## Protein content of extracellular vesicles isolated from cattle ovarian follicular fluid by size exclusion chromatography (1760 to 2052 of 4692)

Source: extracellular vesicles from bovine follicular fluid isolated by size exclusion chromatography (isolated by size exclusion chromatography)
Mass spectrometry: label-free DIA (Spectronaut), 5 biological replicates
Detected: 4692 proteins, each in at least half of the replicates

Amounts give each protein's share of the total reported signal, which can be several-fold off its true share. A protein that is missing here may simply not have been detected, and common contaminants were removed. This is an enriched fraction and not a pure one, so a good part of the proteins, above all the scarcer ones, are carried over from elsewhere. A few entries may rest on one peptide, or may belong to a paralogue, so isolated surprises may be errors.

GALNT1 (Polypeptide N-acetylgalactosaminyltransferase) [A0A4W2BS12]: 61 ppm; HSPA9 (Stress-70 protein, mitochondrial) [A0A4W2FQ02]: 61 ppm; EPB41L5 (Erythrocyte membrane protein band 4.1 like 5) [A0A4W2F233]: 61 ppm; LOC113879927 (Serpin A3-1) [A0A4W2E7A9]: 61 ppm, seen in 4 of 5; AKAP13 (A-kinase anchoring protein 13) [A0A4W2GKN9]: 61 ppm; TOP3B (DNA topoisomerase) [A0A4W2HWZ9]: 61 ppm; COX4I1 (Cytochrome c oxidase subunit 4) [A0A4W2FEJ5]: 61 ppm; PPP2R1B (Protein phosphatase 2 scaffold subunit Abeta) [A0A4W2BWJ1]: 60 ppm; CPN1 (Carboxypeptidase N subunit 1) [A0A4W2FIJ2]: 60 ppm; DNPEP (Aspartyl aminopeptidase) [A0A4W2CRI3]: 60 ppm; LRRC1 (Leucine rich repeat containing 1) [A0A4W2FYI9]: 60 ppm; FIS1 (Mitochondrial fission 1 protein) [A0A4W2FK05]: 60 ppm; SRPX2 (Sushi repeat containing protein X-linked 2) [A0A4W2FX61]: 60 ppm; CREG1 (Cellular repressor of E1A stimulated genes 1) [A0A4W2GN14]: 60 ppm; A0A4W2FKW8 (Ig-like domain-containing protein): 60 ppm, seen in 3 of 5; APPL2 (Adaptor protein, phosphotyrosine interacting with PH domain and leucine zipper 2) [A0A4W2I9Z8]: 60 ppm; POLR2A (DNA-directed RNA polymerase subunit) [A0A4W2C6F6]: 60 ppm; ARF6 (ADP-ribosylation factor 6) [A0A4W2GUG2]: 60 ppm; FKRP (Ribitol-5-phosphate transferase) [A0A4W2GSD4]: 60 ppm; KDSR (3-dehydrosphinganine reductase) [A0A4W2I6E9]: 60 ppm.
AP3M1 (AP-3 complex subunit mu-1) [A0A4W2BXZ2]: 60 ppm; LIG3 (DNA ligase) [A0A4W2I3D2]: 60 ppm; ENPP6 (Ectonucleotide pyrophosphatase/phosphodiesterase 6) [A0A4W2HTN8]: 60 ppm; STXBP2 (Syntaxin binding protein 2) [A0A4W2HER9]: 60 ppm; SF3A1 (Splicing factor 3a subunit 1) [A0A4W2F8W0]: 60 ppm; A0A4W2F5V2 (Sushi domain-containing protein): 60 ppm; FCGRT (Fc fragment of IgG receptor and transporter) [A0A4W2CJL5]: 60 ppm; GIT1 (GIT ArfGAP 1) [A0A4W2BPS3]: 60 ppm; MASP1 (Mannan binding lectin serine peptidase 1) [A0A4W2ERK9]: 60 ppm; FTH1 (Ferritin) [A0A4W2FIZ9]: 60 ppm; ARHGEF1 (Rho guanine nucleotide exchange factor 1) [A0A4W2G9G7]: 60 ppm; LOC113882062 (BOLA class I histocompatibility antigen, alpha chain BL3-7) [A0A4W2FWS8]: 60 ppm, seen in 4 of 5; VDAC2 (Voltage dependent anion channel 2) [A0A4W2FV49]: 60 ppm; CARMIL1 (Capping protein regulator and myosin 1 linker 1) [A0A4W2HLE4]: 59 ppm; PPA1 (inorganic diphosphatase) [A0A4W2DXV7]: 59 ppm; RAB30 (RAB30, member RAS oncogene family) [A0A4W2BNN0]: 59 ppm; VPS51 (Vacuolar protein sorting-associated protein 51 homolog) [A0A4W2G1F4]: 59 ppm; DERA (deoxyribose-phosphate aldolase) [A0A4W2HE22]: 59 ppm; SCPEP1 (Carboxypeptidase) [A0A4W2H4D2]: 59 ppm; LIN7C (Protein lin-7 homolog) [A0A4W2E391]: 59 ppm.
MAP1B (Microtubule associated protein 1B) [A0A4W2G8T9]: 59 ppm; RIOX2 (Bifunctional lysine-specific demethylase and histidyl-hydroxylase) [A0A4W2GD49]: 59 ppm; A0A4W2IFS3 (Hypoxanthine phosphoribosyltransferase): 59 ppm; PIK3IP1 (Phosphoinositide-3-kinase interacting protein 1) [A0A4W2FBH6]: 59 ppm; DDAH1 (dimethylargininase) [A0A4W2H615]: 59 ppm; EML2 (EMAP like 2) [A0A4W2GKI8]: 59 ppm; IDUA (Alpha-L-iduronidase) [A0A4W2D0U4]: 59 ppm; CS (Citrate synthase) [A0A4W2D7Z4]: 59 ppm; VBP1 (Prefoldin subunit 3) [A0A4W2FJJ9]: 59 ppm; EPHA2 (receptor protein-tyrosine kinase) [A0A4W2EY98]: 59 ppm; SLK (non-specific serine/threonine protein kinase) [A0A4W2FV72]: 59 ppm; TRMT5 (tRNA (guanine(37)-N1)-methyltransferase) [A0A4W2D5B9]: 59 ppm; MACROH2A2 (Core histone macro-H2A) [A0A4W2I0F8]: 59 ppm; PREB (Prolactin regulatory element-binding protein) [A0A4W2H353]: 59 ppm; PAN2 (PAN2-PAN3 deadenylation complex catalytic subunit PAN2) [A0A4W2CSD3]: 59 ppm; GRAMD4 (GRAM domain containing 4) [A0A4W2FB85]: 59 ppm; EMC1 (ER membrane protein complex subunit 1) [A0A4W2H3G9]: 59 ppm; EMILIN2 (Elastin microfibril interfacer 2) [A0A4W2FSS6]: 58 ppm; SEC16A (Protein transport protein sec16) [A0A4W2H867]: 58 ppm; NTM (Neurotrimin) [A0A4W2BNN4]: 58 ppm.
DNAJB1 (DnaJ heat shock protein family (Hsp40) member B1) [A0A4W2E0G0]: 58 ppm; DMAP1 (DNA methyltransferase 1 associated protein 1) [A0A4W2FE23]: 58 ppm; ARMCX3 (Armadillo repeat containing X-linked 3) [A0A4W2HQ92]: 58 ppm; LIMS1 (LIM and senescent cell antigen-like-containing domain protein) [A0A4W2CE03]: 58 ppm; OXSR1 (non-specific serine/threonine protein kinase) [A0A4W2GRI6]: 58 ppm; ACSBG1 (Acyl-CoA synthetase bubblegum family member 1) [A0A4W2FQ41]: 58 ppm; LAP3 (Cytosol aminopeptidase) [A0A4W2HW44]: 58 ppm; DYSF (Dysferlin) [A0A4W2FDM2]: 58 ppm; PALS2 (Membrane palmitoylated protein 6) [A0A4W2G0F4]: 58 ppm; EIF3G (Eukaryotic translation initiation factor 3 subunit G) [A0A4W2GVL7]: 58 ppm; ST3GAL6 (ST3 beta-galactoside alpha-2,3-sialyltransferase 6) [A0A4W2G8Z2]: 58 ppm; MTA2 (Metastasis associated 1 family member 2) [A0A4W2FHJ6]: 58 ppm; SMAP2 (Small ArfGAP2) [A0A4W2D999]: 58 ppm; MVD (Diphosphomevalonate decarboxylase) [A0A4W2FHS5]: 58 ppm; RCN2 (Reticulocalbin 2) [A0A4W2FMJ9]: 58 ppm; LEPROTL1 (Leptin receptor overlapping transcript like 1) [A0A4W2BWD2]: 58 ppm; MYCBP (MYC binding protein) [A0A4W2DT40]: 58 ppm; RAB9A (RAB9A, member RAS oncogene family) [A0A4W2HEQ6]: 58 ppm; ACO1 (Aconitase 1) [A0A4W2CXX8]: 57 ppm; ABHD16A (Abhydrolase domain containing 16A) [A0A4W2HX75]: 57 ppm.
SUGP2 (SURP and G-patch domain containing 2) [A0A4W2FNA5]: 57 ppm; CTNNBL1 (V-set and transmembrane domain containing 2 like) [A0A4W2HHP2]: 57 ppm; PLA2G6 (phospholipase A2) [A0A4W2H0T6]: 57 ppm; ADAMTS5 (ADAM metallopeptidase with thrombospondin type 1 motif 5) [A0A4W2IEK3]: 57 ppm, seen in 4 of 5; MED17 (Mediator of RNA polymerase II transcription subunit 17) [A0A4W2BPR0]: 57 ppm; ZNF771 (Zinc finger protein 771) [A0A4W2DMG5]: 57 ppm; DNAJC2 (DnaJ homolog subfamily C member 2) [A0A4W2GYJ2]: 57 ppm; EFR3A (EFR3 homolog A) [A0A4W2IMJ0]: 57 ppm; KDM1A (Lysine-specific histone demethylase) [A0A4W2F4J2]: 57 ppm; DENND1A (DENN domain containing 1A) [A0A4W2G9H8]: 57 ppm; NSUN2 (tRNA (cytosine(34)-C(5))-methyltransferase) [A0A4W2IG04]: 57 ppm; SLITRK2 (SLIT and NTRK like family member 2) [A0A4W2HRB6]: 57 ppm, seen in 4 of 5; TRAPPC8 (Trafficking protein particle complex 8) [A0A4W2G4Z3]: 57 ppm; WASHC3 (WASH complex subunit 3) [A0A4W2GFT7]: 57 ppm; PSMA4 (Proteasome subunit alpha type) [A0A4W2FQT7]: 57 ppm; UBA2 (SUMO-activating enzyme subunit 2) [A0A4W2EC36]: 57 ppm; TOR1AIP1 (Torsin 1A interacting protein 1) [A0A4W2CAN2]: 57 ppm; EXOSC1 (Exosome component 1) [A0A4W2ING9]: 57 ppm; FDFT1 (Squalene synthase) [A0A4W2IN57]: 57 ppm; PYGB (Alpha-1,4 glucan phosphorylase) [A0A4W2FJG7]: 57 ppm.
WASHC4 (WASH complex subunit 4) [A0A4W2GIX1]: 57 ppm; SPCS2 (Signal peptidase complex subunit 2) [A0A4W2IMQ6]: 57 ppm; PCOLCE2 (Procollagen C-endopeptidase enhancer 2) [A0A4W2EYJ6]: 57 ppm; EIF3E (Eukaryotic translation initiation factor 3 subunit E) [A0A4W2FWX9]: 57 ppm; A0A4W2CNR7 (AP complex mu/sigma subunit domain-containing protein): 57 ppm; HEG1 (Heart development protein with EGF like domains 1) [A0A4W2FCS2]: 57 ppm; THBS3 (Thrombospondin 3) [A0A4W2FJX0]: 57 ppm; ALDH4A1 (Multifunctional fusion protein) [A0A4W2GY12]: 57 ppm; LAGE3 (L antigen family member 3) [A0A4W2FTL5]: 57 ppm; ELP1 (Elongator complex protein 1) [A0A4W2FR39]: 57 ppm; GLA (Alpha-galactosidase) [A0A4W2G1U0]: 57 ppm; LOC113905824 (10 kDa heat shock protein, mitochondrial) [A0A4W2FCS9]: 57 ppm; LOC113906501 (Lymphotactin-like) [A0A4W2IG54]: 56 ppm; GGNBP2 (Dehydrogenase/reductase 11) [A0A4W2BUK0]: 56 ppm; SLC7A1 (Solute carrier family 7 member 1) [A0A4W2FG27]: 56 ppm; MST1 (Macrophage stimulating 1) [A0A4W2FJR9]: 56 ppm; SERBP1 (SERPINE1 mRNA binding protein 1) [A0A4W2GSK0]: 56 ppm; ATP9B (Phospholipid-transporting ATPase) [A0A4W2GM61]: 56 ppm; MBLAC2 (Metallo-beta-lactamase domain containing 2) [A0A4W2IR29]: 56 ppm; CUL2 (Cullin 2) [A0A4W2G4J4]: 56 ppm.
ANXA3 (Annexin) [A0A4W2DCB7]: 56 ppm; GSR (Glutathione-disulfide reductase) [A0A4W2BZC6]: 56 ppm; TNK2 (non-specific protein-tyrosine kinase) [A0A4W2EPZ0]: 56 ppm; MYBBP1A (MYB binding protein 1a) [A0A4W2FKK3]: 56 ppm; CNP (2',3'-cyclic-nucleotide 3'-phosphodiesterase) [A0A4W2CHK5]: 56 ppm; SLC35E1 (Solute carrier family 35 member E1) [A0A4W2G3V9]: 56 ppm; SCRIB (Scribble planar cell polarity protein) [A0A4W2H9S0]: 56 ppm; LCLAT1 (Lysocardiolipin acyltransferase 1) [A0A4W2F743]: 56 ppm; TSPAN13 (Tetraspanin 13) [A0A4W2DB35]: 56 ppm; ADSS (Adenylosuccinate synthetase isozyme 2) [A0A4W2GVP0]: 56 ppm; LOC113905801 (FXYD domain-containing ion transport regulator) [A0A4W2BUQ4]: 56 ppm; CDK5 (Cyclin dependent kinase 5) [A0A4W2D9L4]: 56 ppm; STUB1 (STIP1 homology and U-box containing protein 1) [A0A4W2H481]: 56 ppm; BMP2K (BMP2 inducible kinase) [A0A4W2GJH6]: 56 ppm; AOX1 (Aldehyde oxidase 1) [A0A4W2F9W6]: 56 ppm; DDX18 (ATP-dependent RNA helicase) [A0A4W2FQX8]: 56 ppm; EHD2 (EH domain containing 2) [A0A4W2IDJ6]: 56 ppm; TARS1 (threonine--tRNA ligase) [A0A4W2HE91]: 56 ppm; CHIA (chitinase) [A0A4W2FZE0]: 56 ppm; EZR (Ezrin) [A0A4W2HYA4]: 56 ppm.
SEPHS1 (selenide, water dikinase) [A0A4W2CHG3]: 55 ppm; ECI1 (Enoyl-CoA delta isomerase 1) [A0A4W2F6R9]: 55 ppm; RHOB (Ras homolog family member B) [A0A4W2GUU5]: 55 ppm; LAMTOR2 (Late endosomal/lysosomal adaptor, MAPK and MTOR activator 2) [A0A4W2DXW0]: 55 ppm; PLXDC2 (Plexin domain containing 2) [A0A4W2CFY2]: 55 ppm; GSTO1 (Glutathione-dependent dehydroascorbate reductase) [A0A4W2FV73]: 55 ppm; LOC113877699 (E3 ubiquitin-protein ligase RNF213-like) [A0A4W2FMJ3]: 55 ppm; VPS29 (Vacuolar protein sorting-associated protein 29) [A0A4W2GG62]: 55 ppm; LGMN (Legumain) [A0A4W2G9R8]: 55 ppm; CELF1 (CUGBP Elav-like family member 1) [A0A4W2GDB7]: 55 ppm; LOC113896117 (Bone marrow stromal cell antigen 2) [A0A4W2FYV5]: 55 ppm; NELFCD (Negative elongation factor complex member C/D) [A0A4W2I2T9]: 55 ppm; PSMB6 (proteasome endopeptidase complex) [A0A4W2IJB6]: 55 ppm; SEPTIN11 (Septin) [A0A4W2DCS3]: 55 ppm; HDAC6 (Histone deacetylase 6) [A0A4W2FCG2]: 55 ppm; LOC113898356 (Histone H4) [A0A4W2IKL8]: 55 ppm; FOXK1 (Forkhead box K1) [A0A4W2GAZ7]: 55 ppm; CRLF3 (Cytokine receptor like factor 3) [A0A4W2GAU2]: 55 ppm; PDLIM1 (PDZ and LIM domain 1) [A0A4W2E2G9]: 55 ppm; EMG1 (EMG1 N1-specific pseudouridine methyltransferase) [A0A4W2HZX6]: 55 ppm.
EIF3D (Eukaryotic translation initiation factor 3 subunit D) [A0A4W2IGM1]: 55 ppm; SNX27 (Sorting nexin 27) [A0A4W2DCW5]: 55 ppm; CCDC134 (Coiled-coil domain containing 134) [A0A4W2CHW1]: 55 ppm; PLAT (t-plasminogen activator) [A0A4W2HAL0]: 55 ppm; MKRN1 (RING-type E3 ubiquitin transferase) [A0A4W2H5R0]: 55 ppm; CDH12 (Cadherin 12) [A0A4W2E9R8]: 55 ppm; CAPNS1 (Calpain small subunit 1) [A0A4W2CF85]: 55 ppm; ZMIZ2 (Zinc finger MIZ-type containing 2) [A0A4W2G7E4]: 55 ppm; EFL1 (Elongation factor like GTPase 1) [A0A4W2G594]: 54 ppm; ADSL (Adenylosuccinate lyase) [A0A4W2H913]: 54 ppm; DDX46 (RNA helicase) [A0A4W2HI98]: 54 ppm; EXOSC9 (Exosome complex component RRP45) [A0A4W2H7I3]: 54 ppm; ARPC3 (Actin-related protein 2/3 complex subunit 3) [A0A4W2E6V7]: 54 ppm; ATE1 (Arginyl-tRNA--protein transferase 1) [A0A4W2GI65]: 54 ppm; NCBP2 (Nuclear cap-binding protein subunit 2) [A0A4W2H995]: 54 ppm; A0A4W2G9J6 (Ig-like domain-containing protein): 54 ppm, seen in 3 of 5; SEPTIN9 (Septin 9) [A0A4W2FAC8]: 54 ppm; ERAP1 (Aminopeptidase) [A0A4W2H7V6]: 54 ppm; MYEF2 (Myelin expression factor 2) [A0A4W2FUL1]: 54 ppm; USP10 (Ubiquitin carboxyl-terminal hydrolase) [A0A4W2FCW6]: 54 ppm.
WBP2 (WW domain binding protein 2) [A0A4W2C5R0]: 54 ppm; BET1L (Bet1 golgi vesicular membrane trafficking protein like) [A0A4W2E7Z9]: 54 ppm; IRF3 (Interferon regulatory factor 3) [A0A4W2IHB6]: 54 ppm; SRPK1 (SRSF protein kinase 1) [A0A4W2BZK7]: 54 ppm; LSM2 (U6 snRNA-associated Sm-like protein LSm2) [A0A4W2C3T4]: 54 ppm; VDAC3 (Voltage dependent anion channel 3) [A0A4W2BUG3]: 54 ppm; HACD2 (Very-long-chain (3R)-3-hydroxyacyl-CoA dehydratase) [A0A4W2EPE0]: 54 ppm; PRKAR2A (Protein kinase cAMP-dependent type II regulatory subunit alpha) [A0A4W2I1P5]: 54 ppm; CRTAP (Cartilage associated protein) [A0A4W2BUJ4]: 54 ppm; RPS6KA3 (Ribosomal protein S6 kinase) [A0A4W2GSF6]: 54 ppm; SUCLG2 (Succinate--CoA ligase) [A0A4W2IMA0]: 54 ppm; RNF11 (Ring finger protein 11) [A0A4W2HS37]: 53 ppm; ISYNA1 (Inositol-3-phosphate synthase 1) [A0A4W2FRQ9]: 53 ppm; CCDC80 (Coiled-coil domain containing 80) [A0A4W2HVU9]: 53 ppm; HHIPL1 (HHIP like 1) [A0A4W2G270]: 53 ppm; FTL (Ferritin) [A0A4W2C7K9]: 53 ppm; NCAM1 (Neural cell adhesion molecule 1) [A0A4W2GIE9]: 53 ppm; TMED5 (Transmembrane p24 trafficking protein 5) [A0A4W2EP54]: 53 ppm; LPCAT3 (Lysophosphatidylcholine acyltransferase 3) [A0A4W2GDS6]: 53 ppm; LOC113906743 (Protein DDI1 homolog 2) [A0A4W2FLF8]: 53 ppm.
RRM1 (Ribonucleoside-diphosphate reductase) [A0A4W2GSF9]: 53 ppm; DPY19L1 (Dpy-19 like C-mannosyltransferase 1) [A0A4W2E8U1]: 53 ppm; LYPLA2 (palmitoyl-protein hydrolase) [A0A4W2F4W4]: 53 ppm; MAPRE3 (Microtubule associated protein RP/EB family member 3) [A0A4W2H4A7]: 53 ppm; UROD (Uroporphyrinogen decarboxylase) [A0A4W2FJ70]: 53 ppm; CNNM4 (Metal transporter) [A0A4W2FWG8]: 53 ppm; SEMA7A (Semaphorin 7A (John Milton Hagen blood group)) [A0A4W2HFE2]: 53 ppm; AIDA (Axin interactor, dorsalization associated) [A0A4W2ECV0]: 53 ppm; PSMG2 (Proteasome assembly chaperone 2) [A0A4W2BVW5]: 53 ppm; ACADS (Acyl-CoA dehydrogenase short chain) [A0A4W2H5V8]: 53 ppm; GBF1 (Golgi brefeldin A resistant guanine nucleotide exchange factor 1) [A0A4W2FSI0]: 53 ppm; TLE1 (TLE family member 1, transcriptional corepressor) [A0A4W2FII9]: 53 ppm; MGAT2 (Alpha-1,6-mannosyl-glycoprotein 2-beta-N-acetylglucosaminyltransferase) [A0A4W2ID22]: 53 ppm; PPIH (Peptidyl-prolyl cis-trans isomerase) [A0A4W2F7V8]: 53 ppm; MSI2 (Musashi RNA binding protein 2) [A0A4W2H3Y6]: 53 ppm; MTDH (Metadherin) [A0A4W2EG41]: 53 ppm; MINDY1 (Ubiquitin carboxyl-terminal hydrolase) [A0A4W2IHP7]: 53 ppm; PTBP1 (Polypyrimidine tract-binding protein 1) [A0A4W2IQQ2]: 53 ppm; PDXDC1 (Pyridoxal dependent decarboxylase domain containing 1) [A0A4W2HPH9]: 53 ppm; ELMO2 (Engulfment and cell motility 2) [A0A4W2HTY8]: 53 ppm.
ADGRG1 (Adhesion G-protein coupled receptor G1) [A0A4W2HWS1]: 53 ppm; CTDSP1 (protein-serine/threonine phosphatase) [A0A4W2EKY4]: 53 ppm; CSTF3 (Cleavage stimulation factor subunit 3) [A0A4W2HTY6]: 53 ppm; PSEN1 (Presenilin) [A0A4W2D2P2]: 53 ppm; RBBP4 (RB binding protein 4, chromatin remodeling factor) [A0A4W2CVW3]: 53 ppm; DIS3 (DIS3 homolog, exosome endoribonuclease and 3'-5' exoribonuclease) [A0A4W2H9H3]: 53 ppm; LOC113906941 (Complement factor H-related protein 2-like) [A0A4W2GL15]: 53 ppm; LOC113877025 (Golgi apparatus membrane protein TVP23 homolog) [A0A4W2E2S0]: 53 ppm; DYNC2H1 (Dynein cytoplasmic 2 heavy chain 1) [A0A4W2FZ32]: 52 ppm; CHERP (Calcium homeostasis endoplasmic reticulum protein) [A0A4W2HXZ9]: 52 ppm; NES (Nestin) [A0A4W2FV45]: 52 ppm; PRPF38A (Pre-mRNA-splicing factor 38A) [A0A4W2HWP4]: 52 ppm; HSPB6 (Heat shock protein family B (small) member 6) [A0A4W2CC57]: 52 ppm; GPRC5B (G protein-coupled receptor class C group 5 member B) [A0A4W2G2N9]: 52 ppm; NHLRC2 (NHL repeat containing 2) [A0A4W2DYR4]: 52 ppm; ATP5PB (ATP synthase subunit b) [A0A4W2D7X1]: 52 ppm; NAALADL2 (N-acetylated alpha-linked acidic dipeptidase like 2) [A0A4W2G4E6]: 52 ppm; FAM20C (FAM20C golgi associated secretory pathway kinase) [A0A4W2I685]: 52 ppm; RAB23 (RAB23, member RAS oncogene family) [A0A4W2HUN2]: 52 ppm; SNX1 (Sorting nexin-1) [A0A4W2GLW0]: 52 ppm.
NME7 (Nucleoside diphosphate kinase 7) [A0A4W2GQJ6]: 52 ppm; PSMD9 (26S proteasome non-ATPase regulatory subunit 9) [A0A4W2GF89]: 52 ppm; COPS3 (COP9 signalosome subunit 3) [A0A4W2FM20]: 52 ppm; DRG1 (Developmentally regulated GTP binding protein 1) [A0A4W2HG63]: 52 ppm; ATXN10 (Ataxin-10) [A0A4W2DYX1]: 52 ppm; IFIT5 (Interferon induced protein with tetratricopeptide repeats 5) [A0A4W2C7I6]: 52 ppm; ZNF326 (Zinc finger protein 326) [A0A4W2F783]: 52 ppm; CRABP2 (Cellular retinoic acid binding protein 2) [A0A4W2DJ24]: 52 ppm; ATP13A3 (Polyamine-transporting ATPase 13A3) [A0A4W2D630]: 52 ppm; PUM1 (Pumilio RNA binding family member 1) [A0A4W2EHD2]: 52 ppm; YKT6 (YKT6 v-SNARE homolog) [A0A4W2EGD8]: 52 ppm; EMC2 (ER membrane protein complex subunit 2) [A0A4W2FX24]: 52 ppm; B3GAT3 (Galactosylgalactosylxylosylprotein 3-beta-glucuronosyltransferase) [A0A4W2FHB1]: 52 ppm; EIF4G2 (Eukaryotic translation initiation factor 4 gamma 2) [A0A4W2G2F8]: 52 ppm; RFC4 (Replication factor C subunit 4) [A0A4W2D7H2]: 52 ppm; THOC1 (THO complex 1) [A0A4W2FUD0]: 52 ppm; SH3BP4 (SH3 domain binding protein 4) [A0A4W2D8X0]: 52 ppm; VPS36 (Vacuolar protein-sorting-associated protein 36) [A0A4W2GAE6]: 52 ppm; ETF1 (Eukaryotic peptide chain release factor subunit 1) [A0A4W2DCG2]: 52 ppm; FLNB (Filamin B) [A0A4W2F500]: 52 ppm.
MYDGF (Myeloid derived growth factor) [A0A4W2HK92]: 52 ppm; OTULIN (OTU deubiquitinase with linear linkage specificity) [A0A4W2HBN0]: 52 ppm; HACD3 (Very-long-chain (3R)-3-hydroxyacyl-CoA dehydratase) [A0A4W2F7F6]: 51 ppm; LOC113879069 (Beta-hexosaminidase) [A0A4W2G797]: 51 ppm; MERTK (receptor protein-tyrosine kinase) [A0A4W2HW46]: 51 ppm; CAP2 (Adenylyl cyclase-associated protein) [A0A4W2IIY3]: 51 ppm; CNN3 (Calponin) [A0A4W2EPG6]: 51 ppm; XPNPEP1 (X-prolyl aminopeptidase 1) [A0A4W2C210]: 51 ppm; RAD21 (RAD21 cohesin complex component) [A0A4W2G2Z7]: 51 ppm; SEMA3C (Semaphorin-3C) [A0A4W2GQ41]: 51 ppm; VPS18 (Vacuolar protein sorting-associated protein 18 homolog) [A0A4W2IK24]: 51 ppm; COPS8 (COP9 signalosome subunit 8) [A0A4W2EVB2]: 51 ppm; COL12A1 (Collagen type XII alpha 1 chain) [A0A4W2FWY4]: 51 ppm; HERC4 (HECT and RLD domain containing E3 ubiquitin protein ligase 4) [A0A4W2C091]: 51 ppm; ARHGEF28 (Rho guanine nucleotide exchange factor 28) [A0A4W2G6N9]: 51 ppm; DENND2B (DENN domain containing 2B) [A0A4W2G6N0]: 51 ppm, seen in 4 of 5; SELENOT (Selenoprotein T) [A0A4W2FF47]: 51 ppm; CELF5 (Nicalin) [A0A4W2D1Z3]: 51 ppm; NME3 (Nucleoside diphosphate kinase) [A0A4W2H5A4]: 51 ppm; EXOC8 (Exocyst complex component 8) [A0A4W2C3C8]: 51 ppm.
YIPF3 (Yip1 domain family member 3) [A0A4W2F820]: 51 ppm; GAPVD1 (GTPase activating protein and VPS9 domains 1) [A0A4W2CWF4]: 51 ppm; PFKP (ATP-dependent 6-phosphofructokinase) [A0A4W2HLN3]: 51 ppm; ARPC2 (Arp2/3 complex 34 kDa subunit) [A0A4W2EGQ6]: 51 ppm; ZC3H11A (Zinc finger CCCH-type containing 11A) [A0A4W2HS16]: 51 ppm; ZCCHC17 (Zinc finger CCHC-type containing 17) [A0A4W2CSQ3]: 51 ppm, seen in 3 of 5; SMARCA1 (SWI/SNF related, matrix associated, actin dependent regulator of chromatin, subfamily a, member 1) [A0A4W2I7F5]: 51 ppm; GREM1 (Gremlin 1, DAN family BMP antagonist) [A0A4W2G4Q0]: 50 ppm; NTMT1 (N-terminal Xaa-Pro-Lys N-methyltransferase 1) [A0A4W2EBD4]: 50 ppm; MTREX (Mtr4 exosome RNA helicase) [A0A4W2CCL0]: 50 ppm; PLXNA1 (Plexin A1) [A0A4W2FIS6]: 50 ppm; ANGPTL6 (Angiopoietin like 6) [A0A4W2GWR4]: 50 ppm; PCMT1 (Protein-L-isoaspartate O-methyltransferase) [A0A4W2GIW9]: 50 ppm.